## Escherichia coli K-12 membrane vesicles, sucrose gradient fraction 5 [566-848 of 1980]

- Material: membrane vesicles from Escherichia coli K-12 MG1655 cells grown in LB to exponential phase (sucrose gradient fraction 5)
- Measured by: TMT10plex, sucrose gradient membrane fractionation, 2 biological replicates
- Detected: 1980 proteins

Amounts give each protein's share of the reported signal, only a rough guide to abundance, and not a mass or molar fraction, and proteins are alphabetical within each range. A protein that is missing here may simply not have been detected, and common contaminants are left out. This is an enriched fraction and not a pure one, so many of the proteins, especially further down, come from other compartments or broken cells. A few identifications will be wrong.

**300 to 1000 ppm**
gene	accession	description	known location
ackA	P0A6A3	Acetate kinase	cytoplasm
ahpC	P0AE08	Alkyl hydroperoxide reductase C	cytoplasm
ampE	P0AE14	Protein AmpE	cell inner membrane
ampG	P0AE16	Anhydromuropeptide permease	cell inner membrane
arcA	P0A9Q1	Aerobic respiration control protein ArcA	cytoplasm
argG	P0A6E4	Argininosuccinate synthase	cytoplasm
aroH	P00887	Phospho-2-dehydro-3-deoxyheptonate aldolase, Trp-sensitive	
aroP	P15993	Aromatic amino acid transport protein AroP	cell inner membrane
asnB	P22106	Asparagine synthetase B [glutamine-hydrolyzing]	
aspA	P0AC38	Aspartate ammonia-lyase	
aspS	P21889	Aspartate--tRNA ligase	cytoplasm
basS	P30844	Sensor protein BasS	cell inner membrane
bcsC	P37650	Cellulose synthase operon protein C	
bcsG	P37659	Cellulose biosynthesis protein BcsG	cell inner membrane
cadA	P0A9H3	Inducible lysine decarboxylase	cytoplasm
cadB	P0AAE8	Cadaverine/lysine antiporter	cell inner membrane
carB	P00968	Carbamoyl phosphate synthase large chain	
ccmE	P69490	Cytochrome c-type biogenesis protein CcmE	cell inner membrane
cobS	P36561	Adenosylcobinamide-GDP ribazoletransferase	cell inner membrane
creA	P0AE91	Protein CreA	
creC	P08401	Sensor protein CreC	cell inner membrane
crr	P69783	PTS system glucose-specific EIIA component	cytoplasm
cusS	P77485	Sensor histidine kinase CusS	cell inner membrane
cyaA	P00936	Adenylate cyclase	cytoplasm
degQ	P39099	Periplasmic pH-dependent serine endoprotease DegQ	periplasm
deoA	P07650	Thymidine phosphorylase	
dgkA	P0ABN1	Diacylglycerol kinase	cell inner membrane
digH	P64426	Glycosyl hydrolase DigH	cell outer membrane
dnaE	P10443	DNA polymerase III subunit alpha	cytoplasm
dnaX	P06710	DNA polymerase III subunit tau	
dsbE	P0AA86	Thiol:disulfide interchange protein DsbE	cell inner membrane
dxs	P77488	1-deoxy-D-xylulose-5-phosphate synthase	
emtA	P0C960	Endo-type membrane-bound lytic murein transglycosylase A	cell outer membrane
eptB	P37661	Kdo(2)-lipid A phosphoethanolamine 7''-transferase	cell inner membrane
era	P06616	GTPase Era	cytoplasm and cell inner membrane
fabZ	P0A6Q6	3-hydroxyacyl-[acyl-carrier-protein] dehydratase FabZ	cytoplasm
fadD	P69451	Long-chain-fatty-acid--CoA ligase	cell membrane
fbp	P0A993	Fructose-1,6-bisphosphatase class 1	cytoplasm
fdnI	P0AEK7	Formate dehydrogenase, nitrate-inducible, cytochrome b556(Fdn) subunit	cell inner membrane
fdoI	P0AEL0	Formate dehydrogenase, cytochrome b556(fdo) subunit	cell inner membrane
fepA	P05825	Ferrienterobactin receptor	cell outer membrane
fetB	P77307	Probable iron export permease protein FetB	cell inner membrane
fieF	P69380	Cation-efflux pump FieF	cell inner membrane
fkpA	P45523	FKBP-type peptidyl-prolyl cis-trans isomerase FkpA	periplasm
flu	P39180	Antigen 43	periplasm and secreted
fnr	P0A9E5	Fumarate and nitrate reduction regulatory protein	cytoplasm
ftsA	P0ABH0	Cell division protein FtsA	cell inner membrane
ftsL	P0AEN4	Cell division protein FtsL	cell inner membrane
ftsW	P0ABG4	Probable peptidoglycan glycosyltransferase FtsW	cell inner membrane
fxsA	P37147	UPF0716 protein FxsA	cell inner membrane
galF	P0AAB6	UTP--glucose-1-phosphate uridylyltransferase	
galP	P0AEP1	Galactose-proton symporter	cell inner membrane
ghxP	P0AF52	Guanine/hypoxanthine permease GhxP	cell inner membrane
glmS	P17169	Glutamine--fructose-6-phosphate aminotransferase [isomerizing]	cytoplasm
glnP	P0AEQ6	Glutamine transport system permease protein GlnP	cell inner membrane
glpF	P0AER0	Glycerol uptake facilitator protein	cell inner membrane
glpX	P0A9C9	Fructose-1,6-bisphosphatase 1 class 2	cytoplasm
gltB	P09831	Glutamate synthase [NADPH] large chain	
gnd	P00350	6-phosphogluconate dehydrogenase, decarboxylating	
helD	P15038	DNA helicase IV	
hemA	P0A6X1	Glutamyl-tRNA reductase	
hemH	P23871	Ferrochelatase	cytoplasm
hemL	P23893	Glutamate-1-semialdehyde 2,1-aminomutase	cytoplasm
hflD	P25746	High frequency lysogenization protein HflD	cytoplasm and cell inner membrane
hflX	P25519	GTPase HflX	cytoplasm
hisP	P07109	Histidine/lysine/arginine/ornithine transport ATP-binding protein HisP	cell inner membrane
hsdM	P08957	Type I restriction enzyme EcoKI methylase subunit	
hsdR	P08956	Type I restriction enzyme EcoKI endonuclease subunit	
hslJ	P52644	Heat shock protein HslJ	
hybO	P69741	Hydrogenase-2 small chain	cell membrane and periplasm
inaA	P27294	Protein InaA	
infC	P0A707	Translation initiation factor IF-3	cytoplasm
leuS	P07813	Leucine--tRNA ligase	cytoplasm
ligA	P15042	DNA ligase	
loiP	P25894	Metalloprotease LoiP	cell outer membrane
lpoB	P0AB38	Penicillin-binding protein activator LpoB	cell outer membrane
lptC	P0ADV9	Lipopolysaccharide export system protein LptC	cell inner membrane
lpxH	P43341	UDP-2,3-diacylglucosamine hydrolase	cell inner membrane and cytoplasm
lpxT	P76445	Lipid A 1-diphosphate synthase	cell inner membrane
lysP	P25737	Lysine-specific permease LysP	cell inner membrane
lysU	P0A8N5	Lysine--tRNA ligase, heat inducible	cytoplasm
malE	P0AEX9	Maltose/maltodextrin-binding periplasmic protein	periplasm
malX	P19642	PTS system maltose-specific EIICB component	cell inner membrane
mdh	P61889	Malate dehydrogenase	
mdtB	P76398	Multidrug resistance protein MdtB	cell inner membrane
menA	P32166	1,4-dihydroxy-2-naphthoate octaprenyltransferase	cell inner membrane
mepM	P0AFS9	Murein DD-endopeptidase MepM	cell inner membrane
miaB	P0AEI1	tRNA-2-methylthio-N(6)-dimethylallyladenosine synthase	cytoplasm
mlaE	P64606	Intermembrane phospholipid transport system permease protein MlaE	cell inner membrane
mltC	P0C066	Membrane-bound lytic murein transglycosylase C	cell outer membrane
modC	P09833	Molybdenum import ATP-binding protein ModC	cell inner membrane
mukF	P60293	Chromosome partition protein MukF	cytoplasm and nucleoid
murC	P17952	UDP-N-acetylmuramate--L-alanine ligase	cytoplasm
murJ	P0AF16	Lipid II flippase MurJ	cell inner membrane
nagC	P0AF20	DNA-binding transcriptional dual regulator NagC	
napA	P33937	Periplasmic nitrate reductase	periplasm
nhaA	P13738	Na(+)/H(+) antiporter NhaA	cell inner membrane
nirC	P0AC26	Nitrite transporter NirC	cell inner membrane
nlpE	P40710	Lipoprotein NlpE	cell outer membrane
nlpI	P0AFB1	Lipoprotein NlpI	cell membrane
nmpC	P21420	Putative outer membrane porin protein NmpC	cell outer membrane
nuoA	P0AFC3	NADH-quinone oxidoreductase subunit A	cell inner membrane
nuoJ	P0AFE0	NADH-quinone oxidoreductase subunit J	cell inner membrane
nuoM	P0AFE8	NADH-quinone oxidoreductase subunit M	cell inner membrane
nusA	P0AFF6	Transcription termination/antitermination protein NusA	cytoplasm
ompW	P0A915	Outer membrane protein W	cell outer membrane
pcnB	P0ABF1	Poly(A) polymerase I	cytoplasm and cell inner membrane
pdeB	P77473	Probable cyclic di-GMP phosphodiesterase PdeB	cell inner membrane
pgk	P0A799	Phosphoglycerate kinase	cytoplasm
pgpC	P0AD42	Phosphatidylglycerophosphatase C	cell inner membrane
phoR	P08400	Phosphate regulon sensor protein PhoR	cell inner membrane
phoU	P0A9K7	Phosphate-specific transport system accessory protein PhoU	cytoplasm
pldA	P0A921	Phospholipase A1	cell outer membrane
pldB	P07000	Lysophospholipase L2	cell inner membrane
potC	P0AFK6	Spermidine/putrescine transport system permease protein PotC	cell inner membrane
ppnN	P0ADR8	Pyrimidine/purine nucleotide 5'-monophosphate nucleosidase	
ppsA	P23538	Phosphoenolpyruvate synthase	
prfC	P0A7I4	Peptide chain release factor RF3	cytoplasm
pspA	P0AFM6	Phage shock protein A	cytoplasm and cell inner membrane
pspC	P0AFN2	Phage shock protein C	cell inner membrane
pstA	P07654	Phosphate transport system permease protein PstA	cell inner membrane
ravA	P31473	Regulatory ATPase RavA	cytoplasm and cell inner membrane
rbsC	P0AGI1	Ribose import permease protein RbsC	cell inner membrane
relA	P0AG20	GTP pyrophosphokinase	
rfbA	P37744	Glucose-1-phosphate thymidylyltransferase 1	
rimO	P0AEI4	Ribosomal protein uS12 methylthiotransferase RimO	cytoplasm
rlmL	P75864	Ribosomal RNA large subunit methyltransferase K/L	cytoplasm
rlpA	P10100	Endolytic peptidoglycan transglycosylase RlpA	cell membrane
rnr	P21499	Ribonuclease R	cytoplasm
rplX	P60624	Large ribosomal subunit protein uL24	
rpmJ	P0A7Q6	Large ribosomal subunit protein bL36A	
rpoA	P0A7Z4	DNA-directed RNA polymerase subunit alpha	
rpsF	P02358	Small ribosomal subunit protein bS6	
rpsN	P0AG59	Small ribosomal subunit protein uS14	
rpsR	P0A7T7	Small ribosomal subunit protein bS18	
rpsU	P68679	Small ribosomal subunit protein bS21	
rsxE	P77179	Ion-translocating oxidoreductase complex subunit E	cell inner membrane
rsxG	P77285	Ion-translocating oxidoreductase complex subunit G	cell inner membrane
sanA	P0AFY2	Protein SanA	cell inner membrane
sapB	P0AGH3	Putrescine export system permease protein SapB	cell inner membrane
sdaA	P16095	L-serine dehydratase 1	
sdhD	P0AC44	Succinate dehydrogenase hydrophobic membrane anchor subunit	cell inner membrane
secG	P0AG99	Protein-export membrane protein SecG	cell inner membrane
slp	P37194	Outer membrane protein Slp	cell outer membrane
tatE	P0A843	Sec-independent protein translocase protein TatE	cell inner membrane
tdcE	P42632	PFL-like enzyme TdcE	cytoplasm
thiI	P77718	tRNA sulfurtransferase	cytoplasm
thiQ	P31548	Thiamine import ATP-binding protein ThiQ	cell inner membrane
topA	P06612	DNA topoisomerase 1	
trhP	P76403	tRNA hydroxylation protein P	
trmJ	P0AE01	tRNA (cytidine/uridine-2'-O-)-methyltransferase TrmJ	cytoplasm
tsr	P02942	Methyl-accepting chemotaxis protein I	cell inner membrane
tyrR	P07604	HTH-type transcriptional regulatory protein TyrR	cytoplasm
ucpA	P37440	Oxidoreductase UcpA	
upp	P0A8F0	Uracil phosphoribosyltransferase	
uppP	P60932	Undecaprenyl-diphosphatase	cell inner membrane
uraA	P0AGM7	Uracil permease	cell inner membrane
uspA	P0AED0	Universal stress protein A	cytoplasm
uvrB	P0A8F8	UvrABC system protein B	cytoplasm
valS	P07118	Valine--tRNA ligase	cytoplasm
waaL	P27243	O-antigen ligase	cell inner membrane
ybbP	P77504	Uncharacterized ABC transporter permease YbbP	cell membrane
ybiS	P0AAX8	Probable L,D-transpeptidase YbiS	periplasm
ybjP	P75818	Uncharacterized lipoprotein YbjP	cell membrane
ybjS	P75821	Uncharacterized protein YbjS	
ybjT	P75822	Putative NAD(P)-binding protein YbjT	cell inner membrane
yccA	P0AAC6	Modulator of FtsH protease YccA	cell inner membrane
ycjF	P0A8R7	UPF0283 membrane protein YcjF	cell inner membrane
ycjN	P76042	Putative ABC transporter periplasmic-binding protein YcjN	periplasm
ydbK	P52647	Probable pyruvate-flavodoxin oxidoreductase	
yddB	P31827	Uncharacterized protein YddB	cell outer membrane
yedI	P46125	Inner membrane protein YedI	cell inner membrane
yeeA	P33011	Inner membrane protein YeeA	cell inner membrane
yejF	P33916	Uncharacterized ABC transporter ATP-binding protein YejF	
yfeY	P76537	Uncharacterized protein YfeY	
yfjW	P52138	Uncharacterized protein YfjW	cell membrane
ygaM	P0ADQ7	Uncharacterized protein YgaM	cell inner membrane
ygeR	Q46798	Uncharacterized lipoprotein YgeR	cell inner membrane
ygiC	P0ADT5	Putative acid--amine ligase YgiC	
ygiQ	Q46861	UPF0313 protein YgiQ	
yhaM	P42626	UPF0597 protein YhaM	
yibQ	P37691	Uncharacterized protein YibQ	
yidE	P60872	Putative transport protein YidE	cell membrane
yiiQ	P32160	Uncharacterized protein YiiQ	
yjgR	P39342	Uncharacterized protein YjgR	
yjiN	P39385	Uncharacterized protein YjiN	cell membrane
ynfC	P67553	UPF0257 lipoprotein YnfC	cell membrane
yrbL	P64610	Uncharacterized protein YrbL	
ytjB	P0AGC7	Probable inner membrane protein Smp	cell inner membrane

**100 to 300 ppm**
gene name	protein id	protein	known location
aaeA	P46482	p-hydroxybenzoic acid efflux pump subunit AaeA	cell inner membrane
ansP	P77610	L-asparagine permease	cell inner membrane
aroG	P0AB91	Phospho-2-dehydro-3-deoxyheptonate aldolase, Phe-sensitive	
bcsE	P37657	Cyclic di-GMP binding protein BcsE	
bglX	P33363	Periplasmic beta-glucosidase	periplasm
cpoB	P45955	Cell division coordinator CpoB	periplasm
cysB	P0A9F3	HTH-type transcriptional regulator CysB	cytoplasm
dgcN	P46139	Diguanylate cyclase DgcN	cell inner membrane
dinF	P28303	DNA damage-inducible protein F	cell inner membrane
dmsB	P18776	Anaerobic dimethyl sulfoxide reductase chain B	
dppB	P0AEF8	Dipeptide transport system permease protein DppB	cell inner membrane
dppC	P0AEG1	Dipeptide transport system permease protein DppC	cell inner membrane
exbD	P0ABV2	Biopolymer transport protein ExbD	cell inner membrane
fabA	P0A6Q3	3-hydroxydecanoyl-[acyl-carrier-protein] dehydratase	cytoplasm
fabB	P0A953	3-oxoacyl-[acyl-carrier-protein] synthase 1	cytoplasm
fbaA	P0AB71	Fructose-bisphosphate aldolase class 2	
fecE	P15031	Fe(3+) dicitrate transport ATP-binding protein FecE	cell inner membrane
fhuC	P07821	Iron(3+)-hydroxamate import ATP-binding protein FhuC	cell inner membrane
flk	P15286	Flagellar regulator flk	cell inner membrane
glf	P37747	UDP-galactopyranose mutase	
glnA	P0A9C5	Glutamine synthetase	cytoplasm
glpQ	P09394	Glycerophosphodiester phosphodiesterase, periplasmic	periplasm
gntU	P0AC96	Low-affinity gluconate transporter	cell inner membrane
guaB	P0ADG7	Inosine-5'-monophosphate dehydrogenase	
lptA	P0ADV1	Lipopolysaccharide export system protein LptA	periplasm
maeB	P76558	NADP-dependent malic enzyme	
mcrB	P15005	Type IV methyl-directed restriction enzyme EcoKMcrB subunit	
mltB	P41052	Membrane-bound lytic murein transglycosylase B	cell outer membrane
mnmE	P25522	tRNA modification GTPase MnmE	cytoplasm
mtgA	P46022	Biosynthetic peptidoglycan transglycosylase	cell inner membrane
murF	P11880	UDP-N-acetylmuramoyl-tripeptide--D-alanyl-D-alanine ligase	cytoplasm
murP	P77272	PTS system N-acetylmuramic acid-specific EIIBC component	cell inner membrane
nanA	P0A6L4	N-acetylneuraminate lyase	cytoplasm
narK	P10903	Nitrate/nitrite antiporter NarK	cell inner membrane
nuoN	P0AFF0	NADH-quinone oxidoreductase subunit N	cell inner membrane
otsA	P31677	Trehalose-6-phosphate synthase	
panF	P16256	Sodium/pantothenate symporter	cell inner membrane
pdeC	P32701	Probable cyclic di-GMP phosphodiesterase PdeC	cell inner membrane
pgi	P0A6T1	Glucose-6-phosphate isomerase	cytoplasm
pheA	P0A9J8	Bifunctional chorismate mutase/prephenate dehydratase	cytoplasm
plsX	P27247	Phosphate acyltransferase	cytoplasm
pmbA	P0AFK0	Metalloprotease PmbA	cytoplasm
pncB	P18133	Nicotinate phosphoribosyltransferase	
ppx	P0AFL6	Exopolyphosphatase	cell membrane
pstS	P0AG82	Phosphate-binding protein PstS	periplasm
purL	P15254	Phosphoribosylformylglycinamidine synthase	cytoplasm
pykA	P21599	Pyruvate kinase II	
ratB	P52119	UPF0125 protein RatB	
rep	P09980	ATP-dependent DNA helicase Rep	
rhlE	P25888	ATP-dependent RNA helicase RhlE	cytoplasm
ribF	P0AG40	Bifunctional riboflavin kinase/FMN adenylyltransferase	
rluB	P37765	Ribosomal large subunit pseudouridine synthase B	
rluC	P0AA39	Ribosomal large subunit pseudouridine synthase C	
rph	P0CG19	Truncated inactive ribonuclease PH	
sapC	P0AGH5	Putrescine export system permease protein SapC	cell inner membrane
sbmA	P0AFY6	Peptide antibiotic transporter SbmA	cell inner membrane
selD	P16456	Selenide, water dikinase	
slt	P0AGC3	Soluble lytic murein transglycosylase	periplasm
sucD	P0AGE9	Succinate--CoA ligase [ADP-forming] subunit alpha	
surA	P0ABZ6	Chaperone SurA	periplasm
talB	P0A870	Transaldolase B	cytoplasm
tnaB	P23173	Low affinity tryptophan permease	cell inner membrane
trhO	P24188	tRNA uridine(34) hydroxylase	
trpB	P0A879	Tryptophan synthase beta chain	
tyrS	P0AGJ9	Tyrosine--tRNA ligase	cytoplasm
uacR	Q46802	Putative uric acid sigma-54-dependent transcriptional regulator UacR	
ugpC	P10907	sn-glycerol-3-phosphate import ATP-binding protein UgpC	cell inner membrane
uspF	P37903	Universal stress protein F	
uspG	P39177	Universal stress protein UP12	
uvrA	P0A698	UvrABC system protein A	cytoplasm
waaF	P37692	Lipopolysaccharide heptosyltransferase 2	
yaeH	P62768	UPF0325 protein YaeH	
yagU	P0AAA1	Inner membrane protein YagU	cell inner membrane
ybeZ	P0A9K3	PhoH-like protein	cytoplasm
ybiO	P75783	Moderate conductance mechanosensitive channel YbiO	cell inner membrane
ycaM	P75835	Inner membrane transporter YcaM	cell inner membrane
ychF	P0ABU2	Ribosome-binding ATPase YchF	
yciC	P21365	UPF0259 membrane protein YciC	cell inner membrane
ydfG	P39831	NADP-dependent 3-hydroxy acid dehydrogenase YdfG	
ydjY	P76220	Uncharacterized protein YdjY	
yeaY	P0AA91	Uncharacterized lipoprotein YeaY	cell membrane
yeiH	P62723	UPF0324 inner membrane protein YeiH	cell inner membrane
yejB	P0AFU0	Inner membrane ABC transporter permease protein YejB	cell inner membrane
yfaZ	P76471	Outer membrane protein YfaZ	cell outer membrane
yfiF	P0AGJ5	Uncharacterized tRNA/rRNA methyltransferase YfiF	
ygaP	P55734	Thiosulfate sulfurtransferase YgaP	cell inner membrane
yheO	P64624	Uncharacterized protein YheO	
yhgE	P45804	Uncharacterized protein YhgE	cell membrane
yhjJ	P37648	Protein YhjJ	periplasm
yiaD	P37665	Probable lipoprotein YiaD	cell inner membrane and cell outer membrane
ylaC	P0AAS0	Inner membrane protein YlaC	cell inner membrane
ynaI	P0AEB5	Low conductance mechanosensitive channel YnaI	cell inner membrane
ynfB	P76170	UPF0482 protein YnfB	
yobH	Q2MB16	Uncharacterized protein YobH	